Title: Proteins in the insoluble pellet fraction of human iPSC-derived cortical neurons with intact NGLY1 [1-248 of 3233]

Human induced pluripotent stem cells from donors with working NGLY1 were converted into cortical neurons, and the insoluble material left after lysis was collected as a pellet and analysed by mass spectrometry. NGLY1 (N-glycanase 1) removes N-linked sugar chains from misfolded glycoproteins so they can be degraded, and its loss causes a rare disorder of development and the nervous system. These control neurons serve as the baseline for the insoluble material that accumulates when NGLY1 is missing.

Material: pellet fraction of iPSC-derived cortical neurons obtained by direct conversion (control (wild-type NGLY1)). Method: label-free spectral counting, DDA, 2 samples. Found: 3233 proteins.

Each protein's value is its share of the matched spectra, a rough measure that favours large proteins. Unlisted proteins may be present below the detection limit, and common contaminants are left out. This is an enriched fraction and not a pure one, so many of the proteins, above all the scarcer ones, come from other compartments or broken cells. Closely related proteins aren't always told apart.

gene_name	accession	description	amount (%)	seen_in
DYNC1H1	Q14204	Cytoplasmic dynein 1 heavy chain 1	1.3	2/2
PRKDC	P78527	DNA-dependent protein kinase catalytic subunit	0.58	2/2
MYH10	P35580	Myosin-10	0.57	2/2
TUBA1A	Q71U36	Tubulin alpha-1A chain	0.47	2/2
FASN	P49327	Fatty acid synthase	0.45	2/2
CLTC	Q00610	Clathrin heavy chain 1	0.43	2/2
TUBB	P07437	Tubulin beta chain	0.37	2/2
HSP90AB1	P08238	Heat shock protein HSP 90-beta	0.33	2/2
FLNC	Q14315	Filamin-C	0.31	2/2
UBA1	P22314	Ubiquitin-like modifier-activating enzyme 1	0.31	2/2
HSP90B1	P14625	Endoplasmin	0.3	2/2
MAP1B	P46821	Microtubule-associated protein 1B	0.3	2/2
LRPPRC	P42704	Leucine-rich PPR motif-containing protein, mitochondrial	0.29	2/2
EEF2	P13639	Elongation factor 2	0.28	2/2
GANAB	Q14697	Neutral alpha-glucosidase AB	0.27	2/2
KIF5C	O60282	Kinesin heavy chain isoform 5C	0.27	2/2
HSPA5	P11021	Endoplasmic reticulum chaperone BiP	0.26	2/2
GARS1	P41250	Glycine--tRNA ligase	0.25	2/2
HSPD1	P10809	60 kDa heat shock protein, mitochondrial	0.25	2/2
EEF1A1	P68104	Elongation factor 1-alpha 1	0.25	2/2
HNRNPU	Q00839	Heterogeneous nuclear ribonucleoprotein U	0.25	2/2
MYH9	P35579	Myosin-9	0.25	2/2
PYGB	P11216	Glycogen phosphorylase, brain form	0.24	2/2
NEFM	P07197	Neurofilament medium polypeptide	0.23	2/2
ACTG1	P63261	Actin, cytoplasmic 2	0.23	1/2
HSPA8	P11142	Heat shock cognate 71 kDa protein	0.23	2/2
HYOU1	Q9Y4L1	Hypoxia up-regulated protein 1	0.23	2/2
CANX	P27824	Calnexin	0.22	2/2
DHX9	Q08211	ATP-dependent RNA helicase A	0.22	2/2
HSPA9	P38646	Stress-70 protein, mitochondrial	0.22	2/2
HSP90AA1	P07900	Heat shock protein HSP 90-alpha	0.21	2/2
DPYSL2	Q16555	Dihydropyrimidinase-related protein 2	0.21	2/2
PSMD2	Q13200	26S proteasome non-ATPase regulatory subunit 2	0.2	2/2
ACTB/ACTG1	P60709	Actin, cytoplasmic 1	0.2	1/2
SPTAN1	Q13813	Spectrin alpha chain, non-erythrocytic 1	0.2	2/2
HK1	P19367	Hexokinase-1	0.2	2/2
PRPF8	Q6P2Q9	Pre-mRNA-processing-splicing factor 8	0.2	2/2
USP9X	Q93008	Ubiquitin carboxyl-terminal hydrolase 9X	0.2	2/2
ATP1A3	P13637	Sodium/potassium-transporting ATPase subunit alpha-3	0.2	2/2
TUBB3	Q13509	Tubulin beta-3 chain	0.2	2/2
FSCN1	Q16658	Fascin	0.19	2/2
EPRS1	P07814	Bifunctional glutamate/proline--tRNA ligase	0.19	2/2
PKM	P14618	Pyruvate kinase PKM	0.19	2/2
HNRNPM	P52272	Heterogeneous nuclear ribonucleoprotein M	0.19	2/2
AARS1	P49588	Alanine--tRNA ligase, cytoplasmic	0.19	2/2
ATP5F1B	P06576	ATP synthase F(1) complex subunit beta, mitochondrial	0.19	2/2
ACLY	P53396	ATP-citrate synthase	0.18	2/2
KLC1	Q07866	Kinesin light chain 1	0.18	2/2
HNRNPA3	P51991	Heterogeneous nuclear ribonucleoprotein A3	0.18	2/2
COPA	P53621	Coatomer subunit alpha	0.17	2/2
ATP5F1A	P25705	ATP synthase F(1) complex subunit alpha, mitochondrial	0.17	2/2
GAPDH	P04406	Glyceraldehyde-3-phosphate dehydrogenase	0.17	2/2
CRMP1	Q14194	Dihydropyrimidinase-related protein 1	0.17	2/2
XRCC6	P12956	X-ray repair cross-complementing protein 6	0.16	2/2
VCP	P55072	Transitional endoplasmic reticulum ATPase	0.16	2/2
INA	Q16352	Alpha-internexin	0.16	2/2
CCT3	P49368	T-complex protein 1 subunit gamma	0.16	2/2
CCT2	P78371	T-complex protein 1 subunit beta	0.16	2/2
DCTN1	Q14203	Dynactin subunit 1	0.16	2/2
CCT8	P50990	T-complex protein 1 subunit theta	0.16	2/2
STXBP1	P61764	Syntaxin-binding protein 1	0.16	2/2
TUFM	P49411	Elongation factor Tu, mitochondrial	0.16	2/2
MATR3	P43243	Matrin-3	0.16	2/2
ACO2	Q99798	Aconitate hydratase, mitochondrial	0.16	2/2
SHMT2	P34897	Serine hydroxymethyltransferase, mitochondrial	0.16	2/2
YARS1	P54577	Tyrosine--tRNA ligase, cytoplasmic	0.15	2/2
HUWE1	Q7Z6Z7	E3 ubiquitin-protein ligase HUWE1	0.15	2/2
NSF	P46459	Vesicle-fusing ATPase	0.15	2/2
SPTBN1	Q01082	Spectrin beta chain, non-erythrocytic 1	0.15	2/2
IMMT	Q16891	MICOS complex subunit MIC60	0.15	2/2
HSPA4	P34932	Heat shock 70 kDa protein 4	0.15	2/2
DPYSL3	Q14195	Dihydropyrimidinase-related protein 3	0.15	2/2
HNRNPL	P14866	Heterogeneous nuclear ribonucleoprotein L	0.15	2/2
DCX	O43602	Neuronal migration protein doublecortin	0.15	2/2
CKB	P12277	Creatine kinase B-type	0.14	2/2
HADHA	P40939	Trifunctional enzyme subunit alpha, mitochondrial	0.14	2/2
PDIA3	P30101	Protein disulfide-isomerase A3	0.14	2/2
MYO5A	Q9Y4I1	Unconventional myosin-Va	0.14	2/2
MTHFD1	P11586	C-1-tetrahydrofolate synthase, cytoplasmic	0.14	2/2
PGK1	P00558	Phosphoglycerate kinase 1	0.14	2/2
CAND1	Q86VP6	Cullin-associated NEDD8-dissociated protein 1	0.14	2/2
STIP1	P31948	Stress-induced-phosphoprotein 1	0.14	2/2
ATP6V1A	P38606	V-type proton ATPase catalytic subunit A	0.14	2/2
CCT5	P48643	T-complex protein 1 subunit epsilon	0.14	2/2
P4HB	P07237	Protein disulfide-isomerase	0.14	2/2
ANXA6	P08133	Annexin A6	0.14	2/2
GDI1	P31150	Rab GDP dissociation inhibitor alpha	0.14	2/2
GCN1	Q92616	Stalled ribosome sensor GCN1	0.14	2/2
SND1	Q7KZF4	Staphylococcal nuclease domain-containing protein 1	0.14	2/2
VARS1	P26640	Valine--tRNA ligase	0.14	2/2
KPNB1	Q14974	Importin subunit beta-1	0.14	2/2
PSMD1	Q99460	26S proteasome non-ATPase regulatory subunit 1	0.14	2/2
LONP1	P36776	Lon protease homolog, mitochondrial	0.14	2/2
HNRNPA1	P09651	Heterogeneous nuclear ribonucleoprotein A1	0.14	2/2
SFPQ	P23246	Splicing factor, proline- and glutamine-rich	0.13	2/2
CKAP4	Q07065	Cytoskeleton-associated protein 4	0.13	2/2
TCP1	P17987	T-complex protein 1 subunit alpha	0.13	2/2
DNM1	Q05193	Dynamin-1	0.13	2/2
LARS1	Q9P2J5	Leucine--tRNA ligase, cytoplasmic	0.13	2/2
KIF5B	P33176	Kinesin-1 heavy chain	0.13	2/2
TRIM28	Q13263	Transcription intermediary factor 1-beta	0.13	2/2
RPN1	P04843	Dolichyl-diphosphooligosaccharide--protein glycosyltransferase subunit 1	0.13	2/2
DDX17	Q92841	Probable ATP-dependent RNA helicase DDX17	0.13	2/2
HNRNPR	O43390	Heterogeneous nuclear ribonucleoprotein R	0.13	2/2
PPP2R1A	P30153	Serine/threonine-protein phosphatase 2A 65 kDa regulatory subunit A alpha isoform	0.13	2/2
SNRNP200	O75643	U5 small nuclear ribonucleoprotein 200 kDa helicase	0.13	2/2
MYO18A	Q92614	Unconventional myosin-XVIIIa	0.13	2/2
IARS1	P41252	Isoleucine--tRNA ligase, cytoplasmic	0.13	2/2
PRDX1	Q06830	Peroxiredoxin-1	0.13	2/2
IGF2BP1	Q9NZI8	Insulin-like growth factor 2 mRNA-binding protein 1	0.13	2/2
CCT7	Q99832	T-complex protein 1 subunit eta	0.13	2/2
UBR4	Q5T4S7	E3 ubiquitin-protein ligase UBR4	0.13	2/2
ATP2A2	P16615	Sarcoplasmic/endoplasmic reticulum calcium ATPase 2	0.13	2/2
DDX39B	Q13838	Spliceosome RNA helicase DDX39B	0.13	2/2
XRCC5	P13010	X-ray repair cross-complementing protein 5	0.13	2/2
ENO1	P06733	Alpha-enolase	0.13	2/2
CFL1	P23528	Cofilin-1	0.12	2/2
AASS	Q9UDR5	Alpha-aminoadipic semialdehyde synthase, mitochondrial	0.12	2/2
DHX15	O43143	ATP-dependent RNA helicase DHX15	0.12	2/2
CCT6A	P40227	T-complex protein 1 subunit zeta	0.12	2/2
LMNB1	P20700	Lamin-B1	0.12	2/2
RPL4	P36578	Large ribosomal subunit protein uL4	0.12	2/2
SLC25A13	Q9UJS0	Electrogenic aspartate/glutamate antiporter SLC25A13, mitochondrial	0.12	2/2
SARS1	P49591	Serine--tRNA ligase, cytoplasmic	0.12	2/2
OGDH	Q02218	2-oxoglutarate dehydrogenase complex component E1	0.12	2/2
NPEPPS	P55786	Puromycin-sensitive aminopeptidase	0.12	2/2
AP2B1	P63010	AP-2 complex subunit beta	0.12	2/2
H4C1	P62805	Histone H4	0.12	2/2
ALDH7A1	P49419	Alpha-aminoadipic semialdehyde dehydrogenase	0.12	2/2
CSE1L	P55060	Exportin-2	0.12	2/2
WDR1	O75083	WD repeat-containing protein 1	0.12	2/2
CHD4	Q14839	Chromodomain-helicase-DNA-binding protein 4	0.12	2/2
IDH2	P48735	Isocitrate dehydrogenase [NADP], mitochondrial	0.12	2/2
EIF4A1	P60842	Eukaryotic initiation factor 4A-I	0.12	2/2
PRPH	P41219	Peripherin	0.12	2/2
HNRNPA2B1	P22626	Heterogeneous nuclear ribonucleoproteins A2/B1	0.12	2/2
OPA1	O60313	Dynamin-like GTPase OPA1, mitochondrial	0.12	2/2
PHGDH	O43175	D-3-phosphoglycerate dehydrogenase	0.12	2/2
DNM1L	O00429	Dynamin-1-like protein	0.11	2/2
PCK2	Q16822	Phosphoenolpyruvate carboxykinase [GTP], mitochondrial	0.11	2/2
HNRNPK	P61978	Heterogeneous nuclear ribonucleoprotein K	0.11	2/2
ALDH2	P05091	Aldehyde dehydrogenase, mitochondrial	0.11	2/2
DDX1	Q92499	ATP-dependent RNA helicase DDX1	0.11	2/2
IDH1	O75874	Isocitrate dehydrogenase [NADP] cytoplasmic	0.11	2/2
SPTBN2	O15020	Spectrin beta chain, non-erythrocytic 2	0.11	2/2
PGD	P52209	6-phosphogluconate dehydrogenase, decarboxylating	0.11	2/2
HSD17B4	P51659	Peroxisomal multifunctional enzyme type 2	0.11	2/2
PDIA4	P13667	Protein disulfide-isomerase A4	0.11	2/2
G6PD	P11413	Glucose-6-phosphate 1-dehydrogenase	0.11	2/2
CKAP5	Q14008	Cytoskeleton-associated protein 5	0.11	2/2
MARS1	P56192	Methionine--tRNA ligase, cytoplasmic	0.11	2/2
IMPDH2	P12268	Inosine-5'-monophosphate dehydrogenase 2	0.11	2/2
ASS1	P00966	Argininosuccinate synthase	0.11	2/2
USP5	P45974	Ubiquitin carboxyl-terminal hydrolase 5	0.11	2/2
DBN1	Q16643	Drebrin	0.11	2/2
PSMD3	O43242	26S proteasome non-ATPase regulatory subunit 3	0.11	2/2
UCHL1	P09936	Ubiquitin carboxyl-terminal hydrolase isozyme L1	0.11	2/2
EFTUD2	Q15029	116 kDa U5 small nuclear ribonucleoprotein component	0.11	2/2
RPL3	P39023	Large ribosomal subunit protein uL3	0.11	2/2
KRT8	P05787	Keratin, type II cytoskeletal 8	0.11	2/2
EPB41L3	Q9Y2J2	Band 4.1-like protein 3	0.11	2/2
PFKM	P08237	ATP-dependent 6-phosphofructokinase, muscle type	0.11	2/2
CS	O75390	Citrate synthase, mitochondrial	0.11	2/2
ANK2	Q01484	Ankyrin-2	0.1	2/2
ATIC	P31939	Bifunctional purine biosynthesis protein ATIC	0.1	2/2
MYO6	Q9UM54	Unconventional myosin-VI	0.1	2/2
NIPSNAP1	Q9BPW8	Protein NipSnap homolog 1	0.1	2/2
RPL7A	P62424	Large ribosomal subunit protein eL8	0.1	2/2
RTCB	Q9Y3I0	RNA-splicing ligase RtcB homolog	0.1	2/2
ACSL4	O60488	Long-chain-fatty-acid--CoA ligase 4	0.1	2/2
TOMM70	O94826	Mitochondrial import receptor subunit TOM70	0.1	2/2
GLUD1	P00367	Glutamate dehydrogenase 1, mitochondrial	0.1	2/2
NEFL	P07196	Neurofilament light polypeptide	0.1	2/2
ALDH18A1	P54886	Delta-1-pyrroline-5-carboxylate synthase	0.1	2/2
CCT4	P50991	T-complex protein 1 subunit delta	0.1	2/2
HNRNPUL2	Q1KMD3	Heterogeneous nuclear ribonucleoprotein U-like protein 2	0.1	2/2
PGAM1	P18669	Phosphoglycerate mutase 1	0.1	2/2
PSMC2	P35998	26S proteasome regulatory subunit 7	0.1	2/2
YWHAQ	P27348	14-3-3 protein theta	0.1	2/2
DPYSL4	O14531	Dihydropyrimidinase-related protein 4	0.1	2/2
NDUFS1	P28331	NADH-ubiquinone oxidoreductase 75 kDa subunit, mitochondrial	0.1	2/2
NONO	Q15233	Non-POU domain-containing octamer-binding protein	0.1	2/2
CALR	P27797	Calreticulin	0.1	2/2
PSMD13	Q9UNM6	26S proteasome non-ATPase regulatory subunit 13	0.1	2/2
ACTR3	P61158	Actin-related protein 3	0.1	2/2
PSMC4	P43686	26S proteasome regulatory subunit 6B	0.1	2/2
PSMC6	P62333	26S proteasome regulatory subunit 10B	0.1	2/2
EEF1G	P26641	Elongation factor 1-gamma	0.1	2/2
RPS4X	P62701	Small ribosomal subunit protein eS4, X isoform	0.1	2/2
CARS1	P49589	Cysteine--tRNA ligase, cytoplasmic	0.099	2/2
RAN	P62826	GTP-binding nuclear protein Ran	0.099	2/2
CTPS1	P17812	CTP synthase 1	0.099	2/2
SERPINH1	P50454	Serpin H1	0.098	2/2
GLS	O94925	Glutaminase kidney isoform, mitochondrial	0.098	2/2
CORO1C	Q9ULV4	Coronin-1C	0.097	2/2
ACOT9	Q9Y305	Acyl-coenzyme A thioesterase 9, mitochondrial	0.097	2/2
TNPO1	Q92973	Transportin-1	0.097	2/2
VPS35	Q96QK1	Vacuolar protein sorting-associated protein 35	0.096	2/2
HNRNPD	Q14103	Heterogeneous nuclear ribonucleoprotein D0	0.096	2/2
P08107	P08107	Heat shock 70 kDa protein 1A/1B	0.096	2/2
ACTC1	P68032	Actin, alpha cardiac muscle 1	0.096	2/2
DARS1	P14868	Aspartate--tRNA ligase, cytoplasmic	0.095	2/2
MACF1	Q9UPN3	Microtubule-actin cross-linking factor 1, isoforms 1/2/3/4/5	0.095	2/2
PPP1CA	P62136	Serine/threonine-protein phosphatase PP1-alpha catalytic subunit	0.095	2/2
ANXA2	P07355	Annexin A2	0.095	2/2
EIF4G2	P78344	Eukaryotic translation initiation factor 4 gamma 2	0.095	2/2
ASMTL	O95671	Probable bifunctional dTTP/UTP pyrophosphatase/methyltransferase protein	0.095	2/2
TARS1	P26639	Threonine--tRNA ligase 1, cytoplasmic	0.094	2/2
PARP1	P09874	Poly [ADP-ribose] polymerase 1	0.094	2/2
CADPS	Q9ULU8	Calcium-dependent secretion activator 1	0.094	2/2
DYNC1LI1	Q9Y6G9	Cytoplasmic dynein 1 light intermediate chain 1	0.094	2/2
TPI1	P60174	Triosephosphate isomerase	0.094	2/2
RPS3	P23396	Small ribosomal subunit protein uS3	0.093	2/2
NOP56	O00567	Nucleolar protein 56	0.093	2/2
PSMC5	P62195	26S proteasome regulatory subunit 8	0.093	2/2
PDHA1	P08559	Pyruvate dehydrogenase E1 component subunit alpha, somatic form, mitochondrial	0.093	2/2
CYB5R3	P00387	NADH-cytochrome b5 reductase 3	0.093	2/2
IPO5	O00410	Importin-5	0.093	2/2
OAT	P04181	Ornithine aminotransferase, mitochondrial	0.093	2/2
TOP2B	Q02880	DNA topoisomerase 2-beta	0.092	2/2
DDX5	P17844	Probable ATP-dependent RNA helicase DDX5	0.092	2/2
H2BC5/H2BC4/H2BC18/…	P58876	Histone H2B type 1-D	0.092	2/2
TRAP1	Q12931	Heat shock protein 75 kDa, mitochondrial	0.091	2/2
AP2A2	O94973	AP-2 complex subunit alpha-2	0.091	2/2
YWHAE	P62258	14-3-3 protein epsilon	0.091	2/2
NNT	Q13423	NAD(P) transhydrogenase, mitochondrial	0.091	2/2
RPN2	P04844	Dolichyl-diphosphooligosaccharide--protein glycosyltransferase subunit 2	0.091	2/2
GART	P22102	Trifunctional purine biosynthetic protein adenosine-3	0.09	2/2
RAD50	Q92878	DNA repair protein RAD50	0.09	2/2
XPO1	O14980	Exportin-1	0.09	2/2
USP7	Q93009	Ubiquitin carboxyl-terminal hydrolase 7	0.09	2/2
UBA6	A0AVT1	Ubiquitin-like modifier-activating enzyme 6	0.09	2/2
CAP1	Q01518	Adenylyl cyclase-associated protein 1	0.09	2/2
ACAA2	P42765	3-ketoacyl-CoA thiolase, mitochondrial	0.089	2/2
DDX3X	O00571	ATP-dependent RNA helicase DDX3X	0.089	2/2
UPF1	Q92900	Regulator of nonsense transcripts 1	0.089	2/2
TUBB2B	Q9BVA1	Tubulin beta-2B chain	0.088	2/2
DCLK1	O15075	Serine/threonine-protein kinase DCLK1	0.088	2/2
NARS1	O43776	Asparagine--tRNA ligase, cytoplasmic	0.088	2/2
UQCRC1	P31930	Cytochrome b-c1 complex subunit 1, mitochondrial	0.088	2/2
FKBP4	Q02790	Peptidyl-prolyl cis-trans isomerase FKBP4	0.088	2/2
WARS1	P23381	Tryptophan--tRNA ligase, cytoplasmic	0.087	2/2
RARS1	P54136	Arginine--tRNA ligase, cytoplasmic	0.087	2/2
DPYSL5	Q9BPU6	Dihydropyrimidinase-related protein 5	0.087	2/2
EIF3A	Q14152	Eukaryotic translation initiation factor 3 subunit A	0.087	2/2
IGF2BP3	O00425	Insulin-like growth factor 2 mRNA-binding protein 3	0.087	2/2
SMARCA5	O60264	SWI/SNF-related matrix-associated actin-dependent regulator of chromatin subfamily A member 5	0.087	2/2
HADHB	P55084	Trifunctional enzyme subunit beta, mitochondrial	0.086	2/2

The pellet holds many cytoskeletal and motor proteins, including dynein heavy chain, non-muscle myosins, tubulins, kinesin KIF5C and MAP1B, along with neuronal markers such as neurofilament medium chain, beta-III tubulin and the Na+/K+-ATPase alpha-3 subunit. ER chaperones (BiP, endoplasmin, calnexin, HYOU1) and mitochondrial proteins (HSPD1, HSPA9, ATP synthase subunits) also rank high, so this is a crude insoluble fraction rather than purified aggregates. Values are each protein's share of all spectra in the sample, not absolute amounts. Spectral counting favours large proteins, which helps explain why giant proteins such as dynein heavy chain and DNA-PKcs top the list.